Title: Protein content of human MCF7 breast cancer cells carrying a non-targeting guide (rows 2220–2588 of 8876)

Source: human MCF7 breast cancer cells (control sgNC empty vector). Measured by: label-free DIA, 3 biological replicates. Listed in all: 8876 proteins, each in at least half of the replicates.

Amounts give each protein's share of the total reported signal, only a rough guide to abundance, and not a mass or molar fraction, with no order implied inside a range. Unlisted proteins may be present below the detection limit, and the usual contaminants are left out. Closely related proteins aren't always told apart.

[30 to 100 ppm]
Gene name	Protein
AAGAB	Alpha- and gamma-adaptin-binding protein p34
ABCB6	ATP-binding cassette sub-family B member 6
ABCF3	ATP-binding cassette sub-family F member 3
ACSF3	Malonate--CoA ligase ACSF3, mitochondrial
ACYP1	Acylphosphatase-1
ADPGK	ADP-dependent glucokinase
AGO2	Protein argonaute-2
AGPAT3	1-acyl-sn-glycerol-3-phosphate acyltransferase gamma
AGPAT5	1-acyl-sn-glycerol-3-phosphate acyltransferase epsilon
AHCTF1	Protein ELYS
AHCYL1	S-adenosylhomocysteine hydrolase-like protein 1
AIF1L	Allograft inflammatory factor 1-like
AIFM2	Ferroptosis suppressor protein 1
ANKRD28	Serine/threonine-protein phosphatase 6 regulatory ankyrin repeat subunit A
ANXA9	Annexin A9
AP3D1	AP-3 complex subunit delta-1
AP3M1	AP-3 complex subunit mu-1
ARFGAP1	ADP-ribosylation factor GTPase-activating protein 1
ARGLU1	Arginine and glutamate-rich protein 1
ARHGAP17	Rho GTPase-activating protein 17
ARHGEF16	Rho guanine nucleotide exchange factor 16
ARL6IP1	ADP-ribosylation factor-like protein 6-interacting protein 1
ARSA	Arylsulfatase A
ASAP1	Arf-GAP with SH3 domain, ANK repeat and PH domain-containing protein 1
ASCC3	Activating signal cointegrator 1 complex subunit 3
ASDURF	ASNSD1 upstream open reading frame protein
ASH2L	Set1/Ash2 histone methyltransferase complex subunit ASH2
ASPSCR1	Tether containing UBX domain for GLUT4
ATAD3A	ATPase family AAA domain-containing protein 3A
ATP2B4	Plasma membrane calcium-transporting ATPase 4
ATP2C1	Calcium-transporting ATPase type 2C member 1
ATP6V1E1	V-type proton ATPase subunit E 1
ATP6V1G1	V-type proton ATPase subunit G 1
AUP1	Lipid droplet-regulating VLDL assembly factor AUP1
BAIAP2	BAR/IMD domain-containing adapter protein 2
BASP1	Brain acid soluble protein 1
BBLN	Bublin coiled-coil protein
BCKDK	Branched-chain alpha-ketoacid dehydrogenase kinase
BLOC1S3	Biogenesis of lysosome-related organelles complex 1 subunit 3
BMS1	Ribosome biogenesis protein BMS1 homolog
BOLA3	BolA-like protein 3
BRCC3	Lys-63-specific deubiquitinase BRCC36
BZW2	eIF5-mimic protein 1
C12orf57	Protein C10
CAP2	Adenylyl cyclase-associated protein 2
CARD19	Caspase recruitment domain-containing protein 19
CASK	Peripheral plasma membrane protein CASK
CCDC51	Mitochondrial potassium channel
CCDC93	Coiled-coil domain-containing protein 93
CCS	Copper chaperone for superoxide dismutase
CCZ1B/CCZ1	Vacuolar fusion protein CCZ1 homolog B
CD2AP	CD2-associated protein
CD59	CD59 glycoprotein
CD81	CD81 antigen
CDK5RAP3	CDK5 regulatory subunit-associated protein 3
CDK7	Cyclin-dependent kinase 7
CDKAL1	Threonylcarbamoyladenosine tRNA methylthiotransferase
CDYL	Chromodomain Y-like protein
CGGBP1	CGG triplet repeat-binding protein 1
CHMP7	Charged multivesicular body protein 7
CHTF8	Alternative protein CHTF8
CIP2A	Protein CIP2A
CLP1	Polyribonucleotide 5'-hydroxyl-kinase Clp1
CNBP	CCHC-type zinc finger nucleic acid binding protein
COA3	Cytochrome c oxidase assembly factor 3 homolog, mitochondrial
COA6	Cytochrome c oxidase assembly factor 6 homolog
COASY	Bifunctional coenzyme A synthase
COG1	Conserved oligomeric Golgi complex subunit 1
COG4	Conserved oligomeric Golgi complex subunit 4
COG6	Conserved oligomeric Golgi complex subunit 6
COMTD1	Catechol O-methyltransferase domain-containing protein 1
COX17	Cytochrome c oxidase copper chaperone
CRELD2	Protein disulfide isomerase CRELD2
CSTF3	Cleavage stimulation factor subunit 3
CTBP1	C-terminal-binding protein 1
CUL1	Cullin-1
CUX1	Homeobox protein cut-like 1
CYBA	Cytochrome b-245 light chain
CYSTM1	Cysteine-rich and transmembrane domain-containing protein 1
DAG1	Dystroglycan 1
DCP1A	mRNA-decapping enzyme 1A
DDA1	DET1- and DDB1-associated protein 1
DDAH2	Putative hydrolase DDAH2
DDX10	Probable ATP-dependent RNA helicase DDX10
DDX20	Probable ATP-dependent RNA helicase DDX20
DDX51	ATP-dependent RNA helicase DDX51
DHRS7	Dehydrogenase/reductase SDR family member 7
DHX29	ATP-dependent RNA helicase DHX29
DIP2B	Disco-interacting protein 2 homolog B
DKC1	H/ACA ribonucleoprotein complex subunit DKC1
DNMT1	DNA (cytosine-5)-methyltransferase 1
DNTTIP2	Deoxynucleotidyltransferase terminal-interacting protein 2
DPAGT1	UDP-N-acetylglucosamine--dolichyl-phosphate N-acetylglucosaminephosphotransferase
DUSP3	Dual specificity protein phosphatase 3
EARS2	Nondiscriminating glutamyl-tRNA synthetase EARS2, mitochondrial
ECE1	Endothelin-converting enzyme 1
ECI2	Enoyl-CoA delta isomerase 2
EEA1	Early endosome antigen 1
EHMT2	Histone-lysine N-methyltransferase EHMT2
EIF2A	Eukaryotic translation initiation factor 2A
EIF2B2	Translation initiation factor eIF2B subunit beta
ELAPOR1	Endosome/lysosome-associated apoptosis and autophagy regulator 1
ELMOD2	ELMO domain-containing protein 2
EMC2	ER membrane protein complex subunit 2
EMC4	ER membrane protein complex subunit 4
EML4	Echinoderm microtubule-associated protein-like 4
ENTPD2	Ectonucleoside triphosphate diphosphohydrolase 2
ENY2	Transcription and mRNA export factor ENY2
ERGIC3	Endoplasmic reticulum-Golgi intermediate compartment protein 3
EVPL	Envoplakin
EXOC2	Exocyst complex component 2
EXOSC1	Exosome complex component CSL4
EXOSC3	Exosome complex component RRP40
EXOSC8	Exosome complex component RRP43
FBXW9	F-box/WD repeat-containing protein 9
FMC1	Protein FMC1 homolog
FUCA1	Tissue alpha-L-fucosidase
FXN	Frataxin, mitochondrial
GALNS	N-acetylgalactosamine-6-sulfatase
GALNT7	N-acetylgalactosaminyltransferase 7
GDPD3	Lysophospholipase D GDPD3
GFUS	GDP-L-fucose synthase
GLTP	Glycolipid transfer protein
GNAI2	Guanine nucleotide-binding protein G(i) subunit alpha-2
GNG5	Guanine nucleotide-binding protein G(I)/G(S)/G(O) subunit gamma-5
GOLM2	Protein GOLM2
GOLPH3L	Golgi phosphoprotein 3-like
GOLT1B	Vesicle transport protein GOT1B
GPAA1	GPI-anchor transamidase component GPAA1
GPS1	COP9 signalosome complex subunit 1
GTF3C1	General transcription factor 3C polypeptide 1
GTF3C4	General transcription factor 3C polypeptide 4
H1-10	Histone H1.10
HACD2	Very-long-chain (3R)-3-hydroxyacyl-CoA dehydratase 2
HDDC2	5'-deoxynucleotidase HDDC2
HEBP1	Heme-binding protein 1
HLTF	Helicase-like transcription factor
HMBS	Porphobilinogen deaminase
HMG20A	High mobility group protein 20A
HMGN2	Non-histone chromosomal protein HMG-17
HTRA2	Serine protease HTRA2, mitochondrial
HUWE1	E3 ubiquitin-protein ligase HUWE1
IGF2R	Cation-independent mannose-6-phosphate receptor
IKBIP	Inhibitor of nuclear factor kappa-B kinase-interacting protein
IRS1	Insulin receptor substrate 1
ISCA2	Iron-sulfur cluster assembly 2 homolog, mitochondrial
ITGA3	Integrin alpha-3
ITGAV	Integrin alpha-V
IVNS1ABP	Influenza virus NS1A-binding protein
JAGN1	Protein jagunal homolog 1
JMJD6	Bifunctional arginine demethylase and lysyl-hydroxylase JMJD6
KCT2	Keratinocyte-associated transmembrane protein 2
KGD4	Alpha-ketoglutarate dehydrogenase component 4
KIAA2013	Uncharacterized protein KIAA2013
KIFBP	KIF-binding protein
KIFC1	Kinesin-like protein KIFC1
KLC1	Kinesin light chain 1
KPNA1	Importin subunit alpha-5
LNPEP	Leucyl-cystinyl aminopeptidase
LPCAT3	Lysophospholipid acyltransferase 5
LPP	Lipoma-preferred partner
LRP10	Low-density lipoprotein receptor-related protein 10
LRRFIP1	Leucine-rich repeat flightless-interacting protein 1
LSS	Lanosterol synthase
MAGT1	Dolichyl-diphosphooligosaccharide--protein glycosyltransferase subunit MAGT1
MB21D2	Nucleotidyltransferase MB21D2
MDP1	Magnesium-dependent phosphatase 1
ME2	NAD-dependent malic enzyme, mitochondrial
MED12	Mediator of RNA polymerase II transcription subunit 12
MELK	Maternal embryonic leucine zipper kinase
MEN1	Menin
MINK1	Misshapen-like kinase 1
MORC2	ATPase MORC2
MOSPD2	Motile sperm domain-containing protein 2
MRE11	Double-strand break repair protein MRE11
MRPL38	Large ribosomal subunit protein mL38
MRPL43	Large ribosomal subunit protein mL43
MRPL50	Large ribosomal subunit protein mL50
MRPS12	Small ribosomal subunit protein uS12m
MRPS17	Small ribosomal subunit protein uS17m
MRRF	Ribosome-recycling factor, mitochondrial
MTCL2	Microtubule cross-linking factor 2
MTX1	Metaxin-1
MUT	Methylmalonyl-CoA mutase, mitochondrial
MVK	Mevalonate kinase
MYO18A	Unconventional myosin-XVIIIa
MYO5A	Unconventional myosin-Va
NAA35	N-alpha-acetyltransferase 35, NatC auxiliary subunit
NAB2	NGFI-A-binding protein 2
NAGA	Alpha-N-acetylgalactosaminidase
NCAPD2	Condensin complex subunit 1
NCEH1	Neutral cholesterol ester hydrolase 1
NDUFAF3	NADH dehydrogenase [ubiquinone] 1 alpha subcomplex assembly factor 3
NDUFB10	NADH dehydrogenase [ubiquinone] 1 beta subcomplex subunit 10
NDUFS4	NADH dehydrogenase [ubiquinone] iron-sulfur protein 4, mitochondrial
NDUFS7	NADH dehydrogenase [ubiquinone] iron-sulfur protein 7, mitochondrial
NECTIN4	Nectin-4
NHSL3	NHS-like protein 3
NIF3L1	NIF3-like protein 1
NMI	N-myc-interactor
NMT2	Glycylpeptide N-tetradecanoyltransferase 2
NOC3L	Nucleolar complex protein 3 homolog
NOP16	Nucleolar protein 16
NPC1	NPC intracellular cholesterol transporter 1
NSUN5	28S rRNA (cytosine-C(5))-methyltransferase
NTMT1	N-terminal Xaa-Pro-Lys N-methyltransferase 1
NUDCD2	NudC domain-containing protein 2
NUDT1	Oxidized purine nucleoside triphosphate hydrolase
NUDT2	Bis(5'-nucleosyl)-tetraphosphatase [asymmetrical]
NUP35	Nucleoporin NUP35
NUP62	Nuclear pore glycoprotein p62
OCRL	Inositol polyphosphate 5-phosphatase OCRL
ORC2	Origin recognition complex subunit 2
ORC4	Origin recognition complex subunit 4
OSBPL5	Oxysterol-binding protein-related protein 5
OXSR1	Serine/threonine-protein kinase OSR1
PARN	Poly(A)-specific ribonuclease PARN
PBXIP1	Pre-B-cell leukemia transcription factor-interacting protein 1
PC	Pyruvate carboxylase, mitochondrial
PCCA	Propionyl-CoA carboxylase alpha chain, mitochondrial
PDPK1	3-phosphoinositide-dependent protein kinase 1
PDS5A	Sister chromatid cohesion protein PDS5 homolog A
PDXP	Chronophin
PEX19	Peroxisomal biogenesis factor 19
PEX5	Peroxisomal targeting signal 1 receptor
PHRF1	PHD and RING finger domain-containing protein 1
PICALM	Phosphatidylinositol-binding clathrin assembly protein
PIH1D1	PIH1 domain-containing protein 1
PLCB3	1-phosphatidylinositol 4,5-bisphosphate phosphodiesterase beta-3
PLOD1	Procollagen-lysine,2-oxoglutarate 5-dioxygenase 1
POLR1A	DNA-directed RNA polymerase I subunit RPA1
POLR1B	DNA-directed RNA polymerase I subunit RPA2
POLR2G	DNA-directed RNA polymerase II subunit RPB7
POLR3A	DNA-directed RNA polymerase III subunit RPC1
PPIL3	Peptidyl-prolyl cis-trans isomerase-like 3
PPM1A	Protein phosphatase 1A
PPP1R9B	Neurabin-2
PPP2R5D	Serine/threonine-protein phosphatase 2A 56 kDa regulatory subunit delta isoform
PPT1	Palmitoyl-protein thioesterase 1
PQBP1	Polyglutamine-binding protein 1
PRKCI	Protein kinase C iota type
PRKRA	Interferon-inducible double-stranded RNA-dependent protein kinase activator A
PRMT6	Protein arginine N-methyltransferase 6
PSIP1	PC4 and SFRS1-interacting protein
PSME3IP1	PSME3-interacting protein
PSMG1	Proteasome assembly chaperone 1
PTBP3	Polypyrimidine tract-binding protein 3
PTK6	Protein-tyrosine kinase 6
PTPRF	Receptor-type tyrosine-protein phosphatase F
PUM3	Pumilio homolog 3
PURB	Transcriptional regulator protein Pur-beta
Q59GX9	Large ribosomal subunit protein uL18
RAB25	Ras-related protein Rab-25
RAB27B	Ras-related protein Rab-27B
RAB31	Ras-related protein Rab-31
RABGGTB	Geranylgeranyl transferase type-2 subunit beta
RALA	Ras-related protein Ral-A
RANBP9	Ran-binding protein 9
RBM15	RNA-binding protein 15
RBM33	RNA-binding protein 33
RBM47	RNA-binding protein 47
RHOB	Rho-related GTP-binding protein RhoB
RMND1	Required for meiotic nuclear division protein 1 homolog
RNASET2	Ribonuclease T2
RNF20	E3 ubiquitin-protein ligase BRE1A
RNMT	mRNA cap guanine-N(7) methyltransferase
ROCK1	Rho-associated protein kinase 1
RPA2	Replication protein A 32 kDa subunit
RPRD2	Regulation of nuclear pre-mRNA domain-containing protein 2
RPS6KA3	Ribosomal protein S6 kinase alpha-3
RSU1	Ras suppressor protein 1
RUFY2	RUN and FYVE domain-containing protein 2
RWDD1	RWD domain-containing protein 1
SACM1L	Phosphatidylinositol-3-phosphatase SAC1
SBNO1	Protein strawberry notch homolog 1
SCAMP4	Secretory carrier-associated membrane protein 4
SCFD1	Sec1 family domain-containing protein 1
SCRN1	Secernin-1
SEC24A	Protein transport protein Sec24A
SEC61G	Protein transport protein Sec61 subunit gamma
SEPTIN8	Septin-8
SERPINB5	Serpin B5
SF3B5	Splicing factor 3B subunit 5
SFXN4	Sideroflexin-4
SGPP1	Sphingosine-1-phosphate phosphatase 1
SGSH	N-sulphoglucosamine sulphohydrolase
SH2D3A	SH2 domain-containing protein 3A
SKIC3	Superkiller complex protein 3
SLC16A3	Monocarboxylate transporter 4
SLC25A36	Solute carrier family 25 member 36
SLC38A1	Sodium-coupled neutral amino acid symporter 1
SLC4A1AP	Kanadaptin
SLC6A6	Sodium- and chloride-dependent taurine transporter
SLTM	SAFB-like transcription modulator
SLX9	Ribosome biogenesis protein SLX9 homolog
SMAP1	Stromal membrane-associated protein 1
SMARCE1	SWI/SNF-related matrix-associated actin-dependent regulator of chromatin subfamily E member 1
SMCHD1	Structural maintenance of chromosomes flexible hinge domain-containing protein 1
SNAP29	Synaptosomal-associated protein 29
SNX12	Sorting nexin-12
SNX27	Sorting nexin-27
SORT1	Sortilin
SPAG9	C-Jun-amino-terminal kinase-interacting protein 4
SPNS1	Protein spinster homolog 1
SPTLC1	Serine palmitoyltransferase 1
SPTLC2	Serine palmitoyltransferase 2
SRC	Proto-oncogene tyrosine-protein kinase Src
SRPK2	SRSF protein kinase 2
SSU72	RNA polymerase II subunit A C-terminal domain phosphatase SSU72
STOM	Stomatin
STX5	Syntaxin-5
STX8	Syntaxin-8
SUMF2	Inactive C-alpha-formylglycine-generating enzyme 2
SUPT6H	Transcription elongation factor SPT6
SYNE2	Nesprin-2
TANC2	Protein TANC2
TAOK3	Serine/threonine-protein kinase TAO3
TCEAL4	Transcription elongation factor A protein-like 4
TERF2IP	Telomeric repeat-binding factor 2-interacting protein 1
THOC6	THO complex subunit 6
TIMM10B	Mitochondrial import inner membrane translocase subunit Tim10 B
TIMM17B	Mitochondrial import inner membrane translocase subunit Tim17-B
TIMM22	Mitochondrial import inner membrane translocase subunit Tim22
TJP2	Tight junction protein 2
TK1	Thymidine kinase, cytosolic
TLE1	Transducin-like enhancer protein 1
TMED1	Transmembrane emp24 domain-containing protein 1
TMEM14C	Transmembrane protein 14C
TMUB1	Transmembrane and ubiquitin-like domain-containing protein 1
TOMM22	Mitochondrial import receptor subunit TOM22 homolog
TP53BP1	TP53-binding protein 1
TRAPPC2L	Trafficking protein particle complex subunit 2-like protein
TRMT1L	tRNA (guanine(27)-N(2))-dimethyltransferase
TRMT5	tRNA (guanine(37)-N(1))-methyltransferase
TSEN34	tRNA-splicing endonuclease subunit Sen34
TSG101	Tumor susceptibility gene 101 protein
TUBGCP2	Gamma-tubulin complex component 2
TXNDC9	Thioredoxin domain-containing protein 9
TXNL4A	Thioredoxin-like protein 4A
UBE2C	Ubiquitin-conjugating enzyme E2 C
UBE2G1	Ubiquitin-conjugating enzyme E2 G1
UBE2R2	Ubiquitin-conjugating enzyme E2 R2
UBE2S	Ubiquitin-conjugating enzyme E2 S
UBE4A	Ubiquitin conjugation factor E4 A
UBR7	Putative E3 ubiquitin-protein ligase UBR7
UBXN4	UBX domain-containing protein 4
UBXN7	UBX domain-containing protein 7
UFL1	E3 UFM1-protein ligase 1
UQCC3	Ubiquinol-cytochrome-c reductase complex assembly factor 3
USP48	Ubiquitin carboxyl-terminal hydrolase 48
UTP18	U3 small nucleolar RNA-associated protein 18 homolog
UTP4	U3 small nucleolar RNA-associated protein 4 homolog
VKORC1	Vitamin K epoxide reductase complex subunit 1
VMA12	Vacuolar ATPase assembly protein VMA12
VPS25	Vacuolar protein-sorting-associated protein 25
VPS37C	Vacuolar protein sorting-associated protein 37C
WAPL	Wings apart-like protein homolog
WASF2	Actin-binding protein WASF2
WBP11	WW domain-binding protein 11
WDR18	WD repeat-containing protein 18
XRCC4	DNA repair protein XRCC4
YTHDC1	YTH domain-containing protein 1
ZFR	Zinc finger RNA-binding protein
ZMYM4	Zinc finger MYM-type protein 4
ZNF687	Zinc finger protein 687
ZNF845	Zinc finger protein 845
ZNG1B	Zinc-regulated GTPase metalloprotein activator 1B
ZRANB2	Zinc finger Ran-binding domain-containing protein 2
ZYX	Zyxin